holB, DNA polymerase III subunit delta', Staphylococcus aureus

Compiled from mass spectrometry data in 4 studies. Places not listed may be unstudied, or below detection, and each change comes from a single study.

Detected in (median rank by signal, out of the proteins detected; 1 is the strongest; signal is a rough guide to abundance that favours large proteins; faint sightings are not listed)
cultured cells | #1000 of 1600 (4 studies, 760 to 1300)

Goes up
6 h vs 3 h of growth [secreted proteins from Staphylococcus aureus USA300 LAC cultures grown in TSB]: 2.6-fold (n=4)

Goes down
16 h vs 3 h of growth [cells of Staphylococcus aureus USA300 LAC grown in TSB]: 2-fold (n=4)
cefazolin (16 µg/mL) vs untreated [Staphylococcus aureus USA300 JE2 cultures in BHI broth]: 5-fold (n=3)